Glucosylceramidase (Gba) in Cricetulus griseus [G3HC47]

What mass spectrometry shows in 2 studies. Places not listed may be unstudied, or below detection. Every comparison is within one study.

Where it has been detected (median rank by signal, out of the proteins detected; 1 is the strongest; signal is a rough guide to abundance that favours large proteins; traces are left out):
CHO-K1GS cells [rank 2200 of 4700 (1 study)]

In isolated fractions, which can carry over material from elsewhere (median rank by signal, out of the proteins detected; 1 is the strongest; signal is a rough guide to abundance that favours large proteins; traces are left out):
CHO cells, culture medium [rank 330 of 1400 (1 study)]

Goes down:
stationary phase (168 h) vs exponential growth phase (96 h) [non-antibody-producing CHO-K1GS cells grown in shake-flask culture]: 2.3× (n=4)